== Ras-related protein Rab-11A (RAB11A), Gallus gallus ==

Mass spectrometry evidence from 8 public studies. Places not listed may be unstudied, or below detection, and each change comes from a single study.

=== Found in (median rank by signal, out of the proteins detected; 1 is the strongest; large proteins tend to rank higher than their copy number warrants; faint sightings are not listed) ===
liver  rank 750 of 5300 (1 study)
midbrain  rank 950 of 5800 (1 study)
upper beak epithelium  rank 810 of 1500 (1 study)
DF-1 cells (Gallus gallus with Infectious bursal disease virus)  rank 1200 of 2900 (1 study)
DF-1 cells  rank 1400 of 2800 (1 study)
DT40 cells  rank 1900 of 5100 (2 studies, 1900 to 2000)
bursa of Fabricius (Gallus gallus with Reticuloendotheliosis virus)  rank 2800 of 5600 (1 study)

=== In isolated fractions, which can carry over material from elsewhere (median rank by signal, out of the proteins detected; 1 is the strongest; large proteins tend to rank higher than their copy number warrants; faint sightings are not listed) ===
DT40 cells, chromatin  rank 1100 of 4200 (1 study)

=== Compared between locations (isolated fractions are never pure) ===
migrasomes (collagen) vs cell body [Gallus gallus embryo cells]: 1.4× higher (n=3)